Toxoplasma gondii TGGT1_313910, RNA recognition motif 2 protein

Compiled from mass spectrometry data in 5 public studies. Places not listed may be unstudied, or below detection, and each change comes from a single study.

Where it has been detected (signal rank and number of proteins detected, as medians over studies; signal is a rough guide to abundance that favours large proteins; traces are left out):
- tachyzoites	rank 1000 of 4400 (3 studies, 820 to 1400)
- cultured cells	rank 1000 of 2600 (1 study)

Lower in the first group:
- Toxoplasma gondii tachyzoites (RH dKU80 background) complemented with TgPRO, grown in human fibroblasts and isolated | 1% oxygen vs 21% oxygen, in parasites with wild-type TgPRO | 1.6-fold (n=3)